**DDX17 Probable ATP-dependent RNA helicase DDX17, Homo sapiens (entries 1 to 253 of 1268)**

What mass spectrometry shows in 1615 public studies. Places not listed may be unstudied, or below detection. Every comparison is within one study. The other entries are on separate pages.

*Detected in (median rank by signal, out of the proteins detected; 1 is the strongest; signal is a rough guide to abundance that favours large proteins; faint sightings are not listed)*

* CuFi-5 cells	#19 of 3700 (1 study)
* MFM223 and MDA-MB-231 cells	#30 of 6900 (1 study)
* Burkitt lymphoma tumor	#50 of 4900 (1 study)
* pluripotent stem cells	#60 of 5600 (1 study)
* D283 Med cells	#80 of 9600 (1 study)
* 1411H cells	#41 of 2100 (1 study)
* ventricular zone	#49 of 2600 (1 study)
* LNCaP-abl cells	#42 of 1900 (1 study)
* medulloblastoma tumor	#92 of 8300 (1 study)
* Flp-In T-REx 293 cells	#97 of 8300 (1 study)
* cortical plate	#54 of 2600 (1 study)
* acute myeloid leukemia cells	#70 of 4300 (1 study)
* KMS-34 cells	#73 of 4700 (1 study)
* peripheral blood leukocytes	#74 of 4100 (1 study)
* diffuse intrinsic pontine glioma cells	#60 of 2600 (1 study)
* medulloblastoma	#100 of 7700 (2 studies, 84 to 130)
* HEK293T cells (Homo sapiens with Severe acute respiratory syndrome coronavirus 2)	#87 of 5200 (1 study)
* fibroblasts (Homo sapiens with Human betaherpesvirus 5)	#100 of 6900 (1 study)
* Hep3B2.1-7 cells	#98 of 6600 (1 study)
* IMR-32 cells	#68 of 3200 (1 study)
* HPB-ALL cells	#69 of 3200 (1 study)
* RPMI-8226 cells	#86 of 4900 (3 studies, 59 to 180)
* lentoid bodies	#120 of 8700 (1 study)
* LOUCY cells	#80 of 3600 (1 study)
* MKL-1 cells (Homo sapiens with Merkel cell polyomavirus)	#83 of 3900 (1 study)
* CCRF-CEM cells	#84 of 3600 (1 study)
* peripheral blood leukemia cells	#110 of 5600 (3 studies, 100 to 120)
* H441 cells	#120 of 7600 (3 studies, 110 to 150)
* KBM-7 cells	#120 of 7500 (1 study)
* proximal tubular epithelial cells	#120 of 6400 (1 study)
* iPS cells	#84 of 3400 (5 studies, 63 to 450)
* peripheral blood AML blasts	#110 of 5500 (1 study)
* HEK293T cells (Homo sapiens with Human immunodeficiency virus 1)	#41 of 800 (1 study)
* NT2-D1 cells	#100 of 4800 (1 study)
* iPSC-derived astrocytes (Homo sapiens with JC polyomavirus)	#130 of 7600 (1 study)
* P12-ICHIKAWA cells	#85 of 3300 (1 study)
* SNU-423 cells	#120 of 6600 (1 study)
* PNT1A cells	#110 of 5300 (1 study)
* embryoid bodies	#130 of 7200 (1 study)
* PEER cells	#88 of 3400 (1 study)
* ALL-SIL cells	#87 of 3300 (1 study)
* chorionic villi	#59 of 1500 (1 study)
* KARPAS-45 cells	#88 of 3400 (1 study)
* WaGa cells (Homo sapiens with Merkel cell polyomavirus)	#100 of 4200 (1 study)
* kidney organoids	#100 of 3800 (2 studies, 99 to 100)
* internal thoracic artery endothelial cells	#90 of 3000 (1 study)
* brainstem organoids	#91 of 3000 (1 study)
* N/TERT-1 keratinocytes	#140 of 6900 (1 study)
* DKFZ-BT66 cells	#130 of 5700 (1 study)
* Hs 578T cells	#130 of 5600 (2 studies, 81 to 180)
* hESC-derived organoids	#140 of 7200 (1 study)
* testis	#110 of 3900 (2 studies, 94 to 120)
* intracellular in epithelial cells (Pseudomonas aeruginosa with Homo sapiens)	#110 of 4200 (1 study)
* iPSC-derived cardiac cells	#140 of 6800 (1 study)
* tumor pericytes	#130 of 5600 (1 study)
* Ewing sarcoma xenograft tumors (Homo sapiens with Mus musculus)	#130 of 5600 (1 study)
* CD3+ T cells	#99 of 3100 (1 study)
* PeTa cells	#110 of 3700 (1 study)
* 143B cells	#120 of 4500 (1 study)
* GSC456 glioblastoma stem cells	#150 of 7000 (1 study)
* iPSC-derived neural cells	#170 of 8300 (1 study)
* embryonic stem cells	#150 of 7100 (6 studies, 43 to 340)
* regulatory T cells	#100 of 3100 (1 study)
* CD4+ T cells	#130 of 5200 (4 studies, 95 to 200)
* Merkel cell carcinoma xenograft tumor (Homo sapiens with Mus musculus)	#190 of 11000 (1 study)
* conventional CD4+ T cells	#100 of 3000 (1 study)
* BT-549 cells	#140 of 5900 (4 studies, 120 to 300)
* craniopharyngioma	#110 of 3600 (1 study)
* iPSC-derived cortical neurons	#140 of 5500 (2 studies, 52 to 230)
* HEK293 Flp-In cells	#180 of 8400 (1 study)
* T-REx-293 cells	#160 of 7100 (2 studies, 120 to 200)
* brain organoids (Homo sapiens with Oropouche virus)	#140 of 5200 (1 study)
* spleen	#110 of 3200 (1 study)
* NCI-H929 cells	#180 of 8500 (1 study)
* HSB-2 cells	#110 of 3300 (1 study)
* CHLA-266 cells	#100 of 2700 (1 study)
* MDA-MB-435 cells	#89 of 2000 (1 study)
* DKFZ-BT40 cells	#150 of 5600 (1 study)
* MOLT-16 cells	#120 of 3400 (1 study)
* LGG275 astrocytoma cells	#140 of 5300 (1 study)
* neural stem cells	#190 of 8400 (2 studies, 60 to 310)
* bone marrow-derived mesenchymal stromal cells	#52 of 650 (1 study)
* A431/CCKBR cells	#120 of 3500 (1 study)
* RMG-1 cells	#100 of 2500 (1 study)
* HEK293T cells (Homo sapiens with Human immunodeficiency virus 2)	#59 of 820 (1 study)
* BeWo b30 cells	#130 of 4000 (1 study)
* CD4+CCR6+ T cells	#150 of 5000 (1 study)
* naive pluripotent stem cells	#140 of 4300 (1 study)
* neural stem cell spheroids	#110 of 2600 (1 study)
* 293T cells	#150 of 5400 (2 studies, 62 to 240)
* tumor	#170 of 6200 (1 study)
* HEK293T cells	#150 of 4900 (49 studies, middle half 88 to 250)
* MD55A3 cells	#190 of 7700 (1 study)
* CD34+ bone marrow cells	#140 of 4100 (1 study)
* iPSC-derived podocytes	#120 of 3400 (1 study)
* MOLT-4 cells	#160 of 5600 (2 studies, 110 to 200)
* Mast97 cells	#200 of 8700 (1 study)
* iPSC-derived neurons	#180 of 6800 (6 studies, 77 to 550)
* LS180 cells	#220 of 11000 (1 study)
* MAST109 cells	#200 of 8700 (1 study)
* mammary xenograft tumor (Homo sapiens with Mus musculus)	#200 of 8100 (1 study)
* JJN-3 cells	#200 of 8400 (1 study)
* MDA-MB-468 cells	#160 of 5600 (5 studies, 59 to 360)
* A375R cells	#170 of 5600 (1 study)
* NCI-H1568 cells	#190 of 7200 (1 study)
* cortical organoids	#150 of 4800 (5 studies, 100 to 270)
* neural progenitor cells	#170 of 5700 (5 studies, 54 to 220)
* NALM-6 cells	#200 of 8100 (1 study)
* lymphoblastoid cells	#140 of 3600 (2 studies, 99 to 170)
* cerebral organoids	#170 of 5400 (9 studies, middle half 83 to 210)
* ovarian carcinoma	#150 of 4400 (1 study)
* telencephalic organoids	#180 of 5900 (1 study)
* KM12C cells	#190 of 6800 (1 study)
* HEK293 cells	#170 of 5200 (53 studies, middle half 120 to 290)
* KG-1a cells	#180 of 6000 (1 study)
* skin-derived mast cells	#150 of 4100 (1 study)
* pluripotent stem cell-derived neurons	#150 of 4100 (1 study)
* KCNR cells	#220 of 8700 (1 study)
* cholangiocytes	#200 of 7500 (1 study)
* HFFF-TERT fibroblasts (Homo sapiens with human cytomegalovirus)	#180 of 5800 (1 study)
* embryo	#82 of 1200 (1 study)
* MO3.13 cells	#100 of 1800 (4 studies, 66 to 500)
* T-ALL cells	#170 of 4800 (2 studies, 150 to 180)
* iPSC-derived midbrain progenitor cells	#200 of 6700 (1 study)
* OMM2.3 cells	#140 of 3300 (1 study)
* neurons	#180 of 5800 (1 study)
* 1321N1 cells	#260 of 11000 (1 study)
* fibroblasts (Homo sapiens with Murine respirovirus)	#210 of 7300 (1 study)
* C-28/I2 cells	#150 of 3800 (1 study)
* double-positive cells	#190 of 5800 (1 study)
* low-density neutrophils	#140 of 3200 (1 study)
* Flp-In 293 cells	#220 of 7700 (1 study)
* HD-MB03 cells	#170 of 4300 (2 studies, 19 to 320)
* maternal-fetal contact region	#90 of 1200 (1 study)
* K029A cells	#210 of 6600 (1 study)
* MEL202 R625G-DEG cells	#230 of 7900 (1 study)
* ME-1 cells	#200 of 5800 (1 study)
* osteosarcoma cells	#220 of 7100 (1 study)
* cortical neurons	#120 of 2200 (1 study)
* HFFF-TERT fibroblasts (Homo sapiens with Vaccinia virus)	#220 of 6900 (2 studies, 190 to 250)
* AML cells	#200 of 5800 (4 studies, 130 to 220)
* HPNE cells	#190 of 4900 (1 study)
* HUVEC-CS cells	#210 of 5900 (1 study)
* TEX cells	#220 of 6800 (1 study)
* SK-N-BE(2) cells (Homo sapiens with Human alphaherpesvirus 3)	#200 of 5600 (1 study)
* THP-1 macrophages (Homo sapiens with Vaccinia virus)	#230 of 7200 (1 study)
* dermal microvascular endothelial cells	#220 of 6700 (2 studies, 160 to 290)
* KM12SM cells	#220 of 6700 (1 study)
* iPSC-derived neuronal cells	#240 of 7600 (1 study)
* HFFF-TERT fibroblasts	#230 of 6900 (2 studies, 210 to 250)
* ABC-1 cells	#160 of 3300 (1 study)
* pancreatic duct-like organoids	#200 of 5200 (2 studies, 160 to 240)
* H9 embryonic stem cells	#190 of 4600 (1 study)
* HaCaT cells (Homo sapiens with Human alphaherpesvirus 1)	#210 of 5800 (1 study)
* kidney tubular epithelial cells	#270 of 9200 (1 study)
* honeycomb cyst airway	#170 of 3500 (1 study)
* 293T cells (Homo sapiens with Severe acute respiratory syndrome coronavirus 2)	#240 of 7600 (1 study)
* C-33 A cells	#100 of 1400 (1 study)
* PSN1 cells	#270 of 8900 (1 study)
* fibroblasts (Homo sapiens with human cytomegalovirus)	#230 of 6600 (1 study)
* ACH-3P cells	#140 of 2600 (1 study)
* COR-L24 cells	#260 of 8500 (1 study)
* OV231 cells	#240 of 7200 (1 study)
* induced pluripotent stem cells	#240 of 7000 (20 studies, middle half 140 to 270)
* pancreatic neuroendocrine neoplasm	#240 of 7000 (1 study)
* thymus	#160 of 3100 (1 study)
* naive B cells	#170 of 3300 (2 studies, 160 to 180)
* SCC13 cells	#190 of 4400 (1 study)
* oral squamous cell carcinoma	#200 of 4600 (1 study)
* LM3 cells	#210 of 5300 (1 study)
* frontal lobe	#160 of 3000 (1 study)
* NCM460 cells	#110 of 1300 (1 study)
* GAMG cells	#250 of 7000 (2 studies, 150 to 340)
* ML-2 cells	#220 of 5800 (1 study)
* QBI-293 cells	#250 of 7000 (1 study)
* cervical squamous cell carcinoma cells	#240 of 6300 (1 study)
* OPM-2 cells	#270 of 8100 (1 study)
* B cells	#160 of 2900 (3 studies, 130 to 180)
* breast tumor	#170 of 3200 (9 studies, middle half 140 to 220)
* 451Lu cells	#190 of 4000 (1 study)
* CD34+ hematopoietic stem/progenitor cells	#250 of 7000 (1 study)
* OCI-AML5 cells	#230 of 5900 (1 study)
* RPTEC/TERT1 cells	#180 of 3300 (2 studies, 170 to 180)
* chronic lymphocytic leukemia cells	#190 of 3800 (3 studies, 160 to 230)
* SK-MEL-28 cells	#250 of 7000 (2 studies, 190 to 320)
* peripheral blood mononuclear cells	#240 of 5900 (5 studies, 110 to 490)
* SNU-C5 cells (Homo sapiens with Escherichia coli)	#290 of 9100 (1 study)
* gastric cancer cell lines	#260 of 7500 (1 study)
* CHP-212 cells	#130 of 1900 (1 study)
* HFFF-TERT fibroblasts (Homo sapiens with Human betaherpesvirus 5)	#260 of 7000 (2 studies, 230 to 290)
* umbilical cord blood	#140 of 2200 (1 study)
* SU.86.86 cells	#280 of 7900 (1 study)
* HL-60 cells	#210 of 4600 (6 studies, 84 to 850)
* midbrain organoids	#210 of 4400 (2 studies, 100 to 310)
* ReN-derived astrocytes	#150 of 2300 (1 study)
* hCMEC/D3 cells	#230 of 5500 (2 studies, 93 to 370)
* RS4;11 cells	#240 of 5800 (1 study)
* stem cell-derived cerebral organoids	#240 of 5600 (1 study)
* iPSC-derived myoblasts	#240 of 5700 (1 study)
* transplanted colon organoids	#220 of 4700 (1 study)
* small airway	#160 of 2600 (1 study)
* HCCLM3 cells	#240 of 5800 (1 study)
* HMC3 cells	#290 of 8100 (2 studies, 250 to 330)
* PLB-985 cells	#250 of 5900 (1 study)
* thyroid gland	#200 of 4000 (3 studies, 190 to 620)
* SW48 cells	#190 of 3400 (1 study)
* SNU-C5 cells	#290 of 8000 (1 study)
* stem cell-derived islets	#220 of 4700 (1 study)
* skeletal muscle organoids	#100 of 920 (1 study)
* EOL-1 cells	#260 of 5900 (1 study)
* SiHa cells	#130 of 1400 (1 study)
* RKO cells	#240 of 5200 (9 studies, middle half 120 to 320)
* pancreatic tumor epithelium	#190 of 3200 (1 study)
* PL-21 cells	#260 of 5700 (1 study)
* SW1990 cells	#280 of 7000 (1 study)
* cultured breast cell line	#280 of 6900 (1 study)
* BT12 cells	#160 of 2400 (1 study)
* THP-1 cells	#230 of 4400 (20 studies, middle half 160 to 320)
* OCI-Ly1 cells	#300 of 7900 (1 study)
* SK-N-BE(2)-C cells	#230 of 4700 (1 study)
* Huh7 cells	#280 of 6500 (14 studies, middle half 170 to 410)
* TIG-3 cells	#280 of 6700 (1 study)
* SET-2 cells	#260 of 5900 (1 study)
* skin tumor	#200 of 3500 (2 studies, 180 to 230)
* GP2d cells	#270 of 6200 (1 study)
* SaOS-2 cells	#250 of 5400 (2 studies, 100 to 400)
* JHOC-5 cells	#280 of 6900 (2 studies, 100 to 460)
* HEL92.1.7 cells	#260 of 5800 (1 study)
* SKM-1 cells	#270 of 6000 (1 study)
* HepG2 cells	#260 of 5800 (21 studies, middle half 120 to 390)
* BT-20 cells	#270 of 6000 (2 studies, 130 to 410)
* iPSC-derived cardioids	#240 of 4600 (1 study)
* patient-derived glioblastoma cells	#220 of 4100 (1 study)
* A549 cells (Homo sapiens with Human adenovirus C serotype 5)	#260 of 5600 (1 study)
* HBEC3-KT cells	#240 of 4600 (1 study)
* 22Rv1 cells	#250 of 5000 (8 studies, middle half 160 to 470)
* VCaP cells	#280 of 6300 (2 studies, 250 to 300)
* KG-1 cells	#270 of 6000 (1 study)
* U-87 MG cells	#300 of 7400 (3 studies, 180 to 480)
* DAOY cells	#270 of 5900 (2 studies, 62 to 480)
* A673 cells	#270 of 5900 (2 studies, 260 to 280)
* ovarian tumor	#300 of 7300 (3 studies, 270 to 310)
* nasal epithelium ALI culture	#230 of 4300 (1 study)
* urothelial tumoroids	#220 of 3800 (1 study)
* LP-1 cells	#320 of 8100 (1 study)
* IMR-90 cells	#310 of 7500 (1 study)
* Huh7 cells (Homo sapiens with Severe acute respiratory syndrome coronavirus 2)	#280 of 5900 (2 studies, 260 to 300)
* PEO1 cells	#280 of 6300 (1 study)
* NB4 cells	#250 of 4900 (2 studies, 250 to 260)
* placental villi (Homo sapiens with Zika virus)	#200 of 3200 (1 study)
* HBLAK cells	#180 of 2400 (1 study)
* epithelium overlying fibroblastic foci	#180 of 2500 (1 study)
* cardiac organoids	#260 of 5200 (2 studies, 220 to 310)